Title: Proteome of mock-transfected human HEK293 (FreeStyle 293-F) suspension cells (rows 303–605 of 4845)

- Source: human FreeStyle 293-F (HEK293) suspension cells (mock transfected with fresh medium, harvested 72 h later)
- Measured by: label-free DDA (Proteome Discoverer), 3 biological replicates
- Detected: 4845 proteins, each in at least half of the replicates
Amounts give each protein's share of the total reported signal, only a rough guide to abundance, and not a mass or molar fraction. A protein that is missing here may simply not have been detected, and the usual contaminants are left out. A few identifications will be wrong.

303. Coatomer subunit alpha (COPA): 0.067%
304. Proteasome subunit beta type-5 (PSMB5): 0.066%
305. Large ribosomal subunit protein uL14 (RPL23): 0.066%
306. Aldo-keto reductase family 1 member B1 (AKR1B1): 0.066%
307. DNA replication licensing factor MCM7 (MCM7): 0.066%
308. Small ribosomal subunit protein eS25 (RPS25): 0.065%
309. Aconitate hydratase, mitochondrial (ACO2): 0.065%
310. Annexin A2 (ANXA2): 0.065%
311. Histone H1.2 (H1-2): 0.065%
312. Eukaryotic translation initiation factor 3 subunit C (EIF3C): 0.065%
313. Serpin H1 (SERPINH1): 0.065%
314. Transaldolase (TALDO1): 0.065%
315. Acetyl-CoA acetyltransferase, mitochondrial (ACAT1): 0.064%
316. Phosphatidylethanolamine-binding protein 1 (PEBP1): 0.064%
317. 60S ribosomal protein L29 (RPL29): 0.064%
318. Methionine--tRNA ligase, cytoplasmic (MARS1): 0.064%
319. Eukaryotic initiation factor 4A-III (EIF4A3): 0.064%
320. Eukaryotic translation initiation factor 2 subunit 3 (EIF2S3): 0.064%
321. Large ribosomal subunit protein P1 (RPLP1): 0.064%
322. Calumenin (CALU): 0.063%
323. 14-3-3 protein eta (YWHAH): 0.063%
324. Myosin light polypeptide 6 (MYL6): 0.063%
325. Vesicular integral-membrane protein VIP36 (LMAN2): 0.062%
326. Large ribosomal subunit protein eL22 (RPL22): 0.062%
327. Large ribosomal subunit protein eL31 (RPL31): 0.062%
328. Leucine-rich repeat-containing protein 59 (LRRC59): 0.062%
329. Ras-related protein Rab-7a (RAB7A): 0.062%
330. Histone H4 (H4C1): 0.062%
331. Thioredoxin-dependent peroxide reductase, mitochondrial (PRDX3): 0.062%
332. Glutamine--tRNA ligase (QARS1): 0.061%
333. E3 ubiquitin-protein ligase HUWE1 (HUWE1): 0.061%
334. Spectrin beta chain, non-erythrocytic 1 (SPTBN1): 0.061%
335. Thioredoxin (TXN): 0.061%
336. Serine/arginine-rich splicing factor 3 (SRSF3): 0.061%
337. Adenine phosphoribosyltransferase (APRT): 0.06%
338. Large ribosomal subunit protein eL24 (RPL24): 0.06%
339. Calcyclin-binding protein (CACYBP): 0.06%
340. Large ribosomal subunit protein uL6 (RPL9): 0.06%
341. Pre-mRNA-processing factor 19 (PRPF19): 0.06%
342. Pyruvate dehydrogenase E1 component subunit alpha, somatic form, mitochondrial (PDHA1): 0.06%
343. Electron transfer flavoprotein subunit beta (ETFB): 0.06%
344. Tropomyosin alpha-4 chain (TPM4): 0.059%
345. Large ribosomal subunit protein uL13m (MRPL13): 0.059%
346. High density lipoprotein binding protein (Vigilin), isoform CRA_a (HDLBP): 0.059%
347. Ubiquitin-conjugating enzyme E2 N (UBE2N): 0.059%
348. Prostaglandin E synthase 3 (PTGES3): 0.059%
349. F-actin-capping protein subunit beta (CAPZB): 0.059%
350. Cytochrome b-c1 complex subunit 2, mitochondrial (UQCRC2): 0.059%
351. Asparagine synthetase [glutamine-hydrolyzing] (ASNS): 0.058%
352. Ras GTPase-activating-like protein IQGAP1 (IQGAP1): 0.058%
353. Small ubiquitin-related modifier 2 (SUMO2): 0.058%
354. Proteasome subunit alpha type-7 (PSMA7): 0.058%
355. Microtubule-associated protein RP/EB family member 1 (MAPRE1): 0.058%
356. 40S ribosomal protein S17 (H3BNC9): 0.058%
357. Eukaryotic translation initiation factor 3 subunit L (EIF3L): 0.058%
358. Serine/arginine-rich splicing factor 1 (SRSF1): 0.058%
359. Large ribosomal subunit protein eL43 (RPL37A): 0.057%
360. Putative RNA-binding protein Luc7-like 2 (C7orf55-LUC7L2): 0.057%
361. Y-box-binding protein 3 (YBX3): 0.057%
362. High mobility group protein B2 (HMGB2): 0.057%
363. 26S proteasome non-ATPase regulatory subunit 12 (PSMD12): 0.057%
364. Activated RNA polymerase II transcriptional coactivator p15 (SUB1): 0.057%
365. Superoxide dismutase [Cu-Zn] (SOD1): 0.057%
366. Cytochrome b-c1 complex subunit 1, mitochondrial (UQCRC1): 0.056%
367. Cytoskeleton-associated protein 5 (CKAP5): 0.056%
368. Acetyl-CoA acetyltransferase, cytosolic (ACAT2): 0.056%
369. Proteasome subunit alpha type-2 (PSMA2): 0.056%
370. Small COPII coat GTPase SAR1A (SAR1A): 0.056%
371. Trifunctional enzyme subunit alpha, mitochondrial (HADHA): 0.056%
372. Lamina-associated polypeptide 2, isoform alpha (TMPO): 0.056%
373. AP-1 complex subunit beta-1 (AP1B1): 0.056%
374. Small ribosomal subunit protein uS12 (RPS23): 0.055%
375. Ubiquitin carboxyl-terminal hydrolase 9X (USP9X): 0.055%
376. Microtubule-associated protein 4 (MAP4): 0.055%
377. GMP synthase [glutamine-hydrolyzing] (GMPS): 0.055%
378. Thioredoxin domain-containing protein 5 (TXNDC5): 0.055%
379. Isocitrate dehydrogenase [NADP], mitochondrial (IDH2): 0.055%
380. ATP-dependent RNA helicase DDX1 (DDX1): 0.054%
381. Succinate dehydrogenase [ubiquinone] flavoprotein subunit, mitochondrial (SDHA): 0.054%
382. Nuclear pore membrane glycoprotein 210 (NUP210): 0.054%
383. Bcl-2-associated transcription factor 1 (BCLAF1): 0.054%
384. Nucleoprotein TPR (TPR): 0.054%
385. Glutamate dehydrogenase 1, mitochondrial (GLUD1): 0.054%
386. Vinculin (VCL): 0.053%
387. Src substrate cortactin (CTTN): 0.053%
388. Eukaryotic translation initiation factor 5B (EIF5B): 0.053%
389. Eukaryotic translation initiation factor 3 subunit E (EIF3E): 0.053%
390. Interleukin enhancer-binding factor 2 (ILF2): 0.053%
391. Histone H1.10 (H1-10): 0.053%
392. Importin-7 (IPO7): 0.052%
393. Exportin-5 (XPO5): 0.052%
394. 26S proteasome non-ATPase regulatory subunit 11 (PSMD11): 0.052%
395. Leukotriene A-4 hydrolase (LTA4H): 0.051%
396. KH domain-containing, RNA-binding, signal transduction-associated protein 1 (KHDRBS1): 0.051%
397. RNA-splicing ligase RtcB homolog (RTCB): 0.051%
398. Mitochondrial import receptor subunit TOM70 (TOMM70): 0.051%
399. Notchless protein homolog 1 (NLE1): 0.051%
400. Coatomer subunit delta (ARCN1): 0.051%
401. RNA-binding protein FUS (FUS): 0.051%
402. 26S proteasome regulatory subunit 6B (PSMC4): 0.051%
403. Chloride intracellular channel protein 4 (CLIC4): 0.05%
404. Hypoxanthine-guanine phosphoribosyltransferase (HPRT1): 0.05%
405. 26S proteasome regulatory subunit 7 (PSMC2): 0.05%
406. Alpha-aminoadipic semialdehyde dehydrogenase (ALDH7A1): 0.05%
407. Proteasome subunit alpha type-1 (PSMA1): 0.05%
408. Large ribosomal subunit protein eL21 (RPL21): 0.05%
409. Reticulocalbin-1 (RCN1): 0.05%
410. Adenosine 5'-monophosphoramidase HINT1 (HINT1): 0.05%
411. RNA cytosine C(5)-methyltransferase NSUN2 (NSUN2): 0.05%
412. ELAV-like protein 1 (ELAVL1): 0.05%
413. Heat shock protein 105 kDa (HSPH1): 0.05%
414. DNA mismatch repair protein Msh2 (MSH2): 0.049%
415. Single-stranded DNA-binding protein, mitochondrial (SSBP1): 0.049%
416. DNA helicase (CHD4): 0.049%
417. Microtubule-associated protein 1B (MAP1B): 0.049%
418. Small ribosomal subunit protein eS27 (RPS27): 0.049%
419. Acetyl-CoA carboxylase 1 (ACACA): 0.049%
420. Kinectin (KTN1): 0.049%
421. 26S proteasome regulatory subunit 4 (PSMC1): 0.049%
422. Ras-related protein Rab-11B (RAB11B): 0.049%
423. Cytochrome c oxidase subunit 5A, mitochondrial (COX5A): 0.049%
424. Phosphoserine aminotransferase (PSAT1): 0.048%
425. Hypoxia up-regulated protein 1 (HYOU1): 0.048%
426. Large ribosomal subunit protein uL29 (RPL35): 0.048%
427. Phenylalanine--tRNA ligase beta subunit (FARSB): 0.048%
428. Ezrin (EZR): 0.048%
429. Replication protein A 70 kDa DNA-binding subunit (RPA1): 0.048%
430. Dolichyl-diphosphooligosaccharide--protein glycosyltransferase subunit 2 (RPN2): 0.048%
431. 26S proteasome regulatory subunit 6A (PSMC3): 0.048%
432. Valine--tRNA ligase (VARS1): 0.047%
433. Peptidyl-prolyl cis-trans isomerase FKBP3 (FKBP3): 0.047%
434. Glutamine synthetase (GLUL): 0.047%
435. Eukaryotic translation initiation factor 2 subunit 1 (EIF2S1): 0.047%
436. Protein arginine N-methyltransferase 1 (PRMT1): 0.047%
437. Nuclear mitotic apparatus protein 1 (NUMA1): 0.047%
438. Phosphoglucomutase-1 (PGM1): 0.046%
439. Dihydrolipoyl dehydrogenase, mitochondrial (DLD): 0.046%
440. Splicing factor 3A subunit 1 (SF3A1): 0.046%
441. Protein SGT1 homolog (SUGT1): 0.046%
442. FACT complex subunit SSRP1 (SSRP1): 0.046%
443. Proteasome subunit alpha type-5 (PSMA5): 0.046%
444. Large ribosomal subunit protein eL33 (RPL35A): 0.046%
445. Small nuclear ribonucleoprotein Sm D2 (SNRPD2): 0.046%
446. Membrane-associated progesterone receptor component 1 (PGRMC1): 0.046%
447. Ubiquitin carboxyl-terminal hydrolase 5 (USP5): 0.046%
448. Cold shock domain-containing protein E1 (CSDE1): 0.046%
449. Glycine--tRNA ligase (GARS1): 0.046%
450. ATPase family AAA domain-containing protein 3A (ATAD3A): 0.046%
451. ATP synthase peripheral stalk subunit OSCP, mitochondrial (ATP5PO): 0.045%
452. Septin-7 (SEPTIN7): 0.045%
453. Eukaryotic translation initiation factor 4B (EIF4B): 0.045%
454. Hexokinase-1 (HK1): 0.045%
455. Small ribosomal subunit protein eS10 (RPS10): 0.045%
456. Signal recognition particle subunit SRP68 (SRP68): 0.045%
457. Prothymosin alpha (PTMA): 0.045%
458. 26S proteasome regulatory subunit 10B (PSMC6): 0.045%
459. Purine nucleoside phosphorylase (PNP): 0.045%
460. Activator of 90 kDa heat shock protein ATPase homolog 1 (AHSA1): 0.044%
461. Myristoylated alanine-rich C-kinase substrate (MARCKS): 0.044%
462. EGF-containing fibulin-like extracellular matrix protein 1 (EFEMP1): 0.044%
463. THO complex subunit 4 (ALYREF): 0.044%
464. Heterogeneous nuclear ribonucleoprotein A/B (HNRNPAB): 0.044%
465. Nuclear pore complex protein Nup93 (NUP93): 0.043%
466. Eukaryotic peptide chain release factor subunit 1 (ETF1): 0.043%
467. Tubulin alpha-1C chain (TUBA1C): 0.043%
468. Farnesyl pyrophosphate synthase (FDPS): 0.043%
469. Lon protease homolog, mitochondrial (LONP1): 0.043%
470. Treacle protein (TCOF1): 0.043%
471. Phosphoribosylformylglycinamidine synthase (PFAS): 0.043%
472. Isopentenyl-diphosphate Delta-isomerase 1 (IDI1): 0.043%
473. Myosin regulatory light chain 12B (MYL12B): 0.042%
474. Lysine--tRNA ligase (KARS1): 0.042%
475. Cyclin-dependent kinase 1 (CDK1): 0.042%
476. WD repeat-containing protein 1 (WDR1): 0.042%
477. RNA-binding motif protein, X chromosome (RBMX): 0.042%
478. DNA mismatch repair protein Msh6 (MSH6): 0.042%
479. Peptidyl-prolyl cis-trans isomerase FKBP10 (FKBP10): 0.042%
480. U1 small nuclear ribonucleoprotein 70 kDa (SNRNP70): 0.042%
481. Structural maintenance of chromosomes protein 4 (SMC4): 0.042%
482. ATP-binding cassette sub-family E member 1 (ABCE1): 0.042%
483. Small ribosomal subunit protein uS19 (RPS15): 0.042%
484. Serrate RNA effector molecule homolog (SRRT): 0.042%
485. Fascin (FSCN1): 0.041%
486. Obg-like ATPase 1 (OLA1): 0.041%
487. Enoyl-CoA hydratase, mitochondrial (ECHS1): 0.041%
488. Coatomer subunit beta (COPB1): 0.041%
489. Ribonuclease inhibitor (RNH1): 0.041%
490. 60S ribosomal protein L27a (RPL27A): 0.041%
491. Protein-L-isoaspartate(D-aspartate) O-methyltransferase (PCMT1): 0.041%
492. Splicing factor 3B subunit 2 (SF3B2): 0.041%
493. Guanine nucleotide-binding protein G(I)/G(S)/G(T) subunit beta-1 (GNB1): 0.041%
494. La-related protein 1 (LARP1): 0.041%
495. Eukaryotic translation initiation factor 3 subunit D (EIF3D): 0.04%
496. Mitochondrial 2-oxoglutarate/malate carrier protein (SLC25A11): 0.04%
497. Cytochrome c (CYCS): 0.04%
498. Proteasome subunit alpha type-4 (PSMA4): 0.04%
499. ATP-dependent 6-phosphofructokinase, platelet type (PFKP): 0.04%
500. Ribosome-binding protein 1 (RRBP1): 0.04%
501. Ribonucleoside-diphosphate reductase large subunit (RRM1): 0.04%
502. Signal recognition particle subunit SRP72 (SRP72): 0.04%
503. Proteasome activator complex subunit 3 (PSME3): 0.04%
504. Splicing factor U2AF 65 kDa subunit (U2AF2): 0.04%
505. Proteasome subunit beta type-4 (PSMB4): 0.039%
506. Cysteine and histidine-rich domain-containing protein 1 (CHORDC1): 0.039%
507. Tyrosine-protein kinase Fyn (FYN): 0.039%
508. Hsp90 co-chaperone Cdc37 (CDC37): 0.039%
509. Double-stranded RNA-specific adenosine deaminase (ADAR): 0.039%
510. DnaJ homolog subfamily C member 7 (DNAJC7): 0.038%
511. Cytosol aminopeptidase (LAP3): 0.038%
512. Histidine--tRNA ligase, cytoplasmic (HARS1): 0.038%
513. Band 4.1-like protein 2 (EPB41L2): 0.038%
514. Cytochrome c oxidase subunit 4 isoform 1, mitochondrial (COX4I1): 0.038%
515. 26S proteasome non-ATPase regulatory subunit 6 (PSMD6): 0.038%
516. Epiplakin (EPPK1): 0.038%
517. Regulator of nonsense transcripts 1 (UPF1): 0.038%
518. Synapse-associated protein 1 (SYAP1): 0.038%
519. Myb-binding protein 1A (MYBBP1A): 0.038%
520. Spermidine synthase (SRM): 0.038%
521. Exosome complex exonuclease RRP44 (DIS3): 0.038%
522. Pyrroline-5-carboxylate reductase 2 (PYCR2): 0.038%
523. Dolichyl-diphosphooligosaccharide--protein glycosyltransferase 48 kDa subunit (DDOST): 0.038%
524. NAD(P) transhydrogenase, mitochondrial (NNT): 0.038%
525. B-cell receptor-associated protein 31 (BCAP31): 0.038%
526. Tryptophan--tRNA ligase, cytoplasmic (WARS1): 0.038%
527. Eukaryotic translation initiation factor 3 subunit G (EIF3G): 0.038%
528. Transcription elongation regulator 1 (TCERG1): 0.037%
529. DNA topoisomerase 1 (TOP1): 0.037%
530. 26S proteasome regulatory subunit 8 (PSMC5): 0.037%
531. UV excision repair protein RAD23 homolog B (RAD23B): 0.037%
532. ADP/ATP translocase 3 (SLC25A6): 0.037%
533. Apoptosis inhibitor 5 (API5): 0.037%
534. Non-histone chromosomal protein HMG-17 (HMGN2): 0.037%
535. DNA repair nuclease/redox regulator APEX1 (APEX1): 0.037%
536. Eukaryotic translation initiation factor 3 subunit I (EIF3I): 0.037%
537. Small ribosomal subunit protein eS26 (RPS26): 0.037%
538. Far upstream element-binding protein 1 (FUBP1): 0.037%
539. Very-long-chain (3R)-3-hydroxyacyl-CoA dehydratase 3 (HACD3): 0.037%
540. Proteasome subunit alpha type-6 (PSMA6): 0.037%
541. Carbonyl reductase [NADPH] 1 (CBR1): 0.037%
542. Alcohol dehydrogenase class-3 (ADH5): 0.036%
543. Structural maintenance of chromosomes protein 3 (SMC3): 0.036%
544. Protein enabled homolog (ENAH): 0.036%
545. Proteasome subunit beta type-2 (PSMB2): 0.036%
546. RNA-binding protein 14 (RBM14): 0.036%
547. DEK oncogene (DNA binding), isoform CRA_b (DEK): 0.036%
548. Programmed cell death protein 5 (PDCD5): 0.036%
549. Methionine aminopeptidase 2 (METAP2): 0.036%
550. Glyoxalase domain-containing protein 4 (GLOD4): 0.036%
551. Structural maintenance of chromosomes protein 2 (SMC2): 0.036%
552. Fragile X mental retardation syndrome-related protein 1 (FXR1): 0.036%
553. Ran GTPase-activating protein 1 (RANGAP1): 0.036%
554. Nuclear pore complex protein Nup205 (NUP205): 0.035%
555. Serine/threonine-protein phosphatase PP1-gamma catalytic subunit (PPP1CC): 0.035%
556. Lethal(3)malignant brain tumor-like protein 1 (A0A590UK80): 0.035%
557. Cleavage and polyadenylation specificity factor subunit 2 (CPSF2): 0.035%
558. Hydroxyacyl-coenzyme A dehydrogenase, mitochondrial (HADH): 0.035%
559. Serine/arginine-rich splicing factor 7 (SRSF7): 0.035%
560. Large ribosomal subunit protein eL34 (RPL34): 0.035%
561. COP9 signalosome complex subunit 4 (COPS4): 0.035%
562. Enhancer of mRNA-decapping protein 4 (EDC4): 0.035%
563. Heterogeneous nuclear ribonucleoprotein F (HNRNPF): 0.035%
564. Ubiquitin-conjugating enzyme E2 variant 1 (UBE2V1): 0.035%
565. 3-hydroxyacyl-CoA dehydrogenase type-2 (HSD17B10): 0.035%
566. Copine-3 (CPNE3): 0.035%
567. Synaptic vesicle membrane protein VAT-1 homolog (VAT1): 0.035%
568. Protein arginine N-methyltransferase 5 (PRMT5): 0.035%
569. ATP-binding cassette sub-family F member 1 (ABCF1): 0.034%
570. Leucine-rich repeat-containing protein 47 (LRRC47): 0.034%
571. Dynactin subunit 1 (DCTN1): 0.034%
572. Prolyl endopeptidase (PREP): 0.034%
573. Splicing factor 1 (SF1): 0.034%
574. Large ribosomal subunit protein bL12m (MRPL12): 0.034%
575. L-xylulose reductase (DCXR): 0.034%
576. E3 ubiquitin-protein ligase TRIP12 (TRIP12): 0.034%
577. 60S ribosomal protein L36a (RPL36A): 0.034%
578. S-formylglutathione hydrolase (ESD): 0.034%
579. Heat shock 70 kDa protein 6 (HSPA6): 0.034%
580. Trifunctional enzyme subunit beta, mitochondrial (HADHB): 0.034%
581. Helicase MOV-10 (MOV10): 0.034%
582. Small ribosomal subunit protein eS21 (RPS21): 0.034%
583. Vesicle-fusing ATPase (NSF): 0.034%
584. Vesicle-associated membrane protein-associated protein A (VAPA): 0.034%
585. Sorcin (SRI): 0.034%
586. Peptidyl-prolyl cis-trans isomerase H (PPIH): 0.034%
587. General vesicular transport factor p115 (USO1): 0.034%
588. Translationally-controlled tumor protein (TPT1): 0.034%
589. SWI/SNF-related matrix-associated actin-dependent regulator of chromatin subfamily A member 5 (SMARCA5): 0.034%
590. Protein phosphatase 1G (PPM1G): 0.034%
591. Protein diaphanous homolog 1 (DIAPH1): 0.034%
592. Complex I assembly factor ACAD9, mitochondrial (ACAD9): 0.034%
593. Catenin alpha-1 (CTNNA1): 0.033%
594. Tubulin-folding cofactor B (TBCB): 0.033%
595. Aminoacyl tRNA synthase complex-interacting multifunctional protein 2 (AIMP2): 0.033%
596. DNA fragmentation factor subunit alpha (DFFA): 0.033%
597. Septin-2 (SEPTIN2): 0.033%
598. Importin subunit alpha-1 (KPNA2): 0.033%
599. Nuclear transport factor 2 (NUTF2): 0.033%
600. Aldo-keto reductase family 1 member A1 (AKR1A1): 0.033%
601. Polyadenylate-binding protein 4 (PABPC4): 0.033%
602. Cytochrome c oxidase subunit 5B, mitochondrial (COX5B): 0.033%
603. AP-2 complex subunit alpha-1 (AP2A1): 0.033%
604. Sperm-associated antigen 5 (SPAG5): 0.033%
605. NAD(P)H-hydrate epimerase (NAXE): 0.033%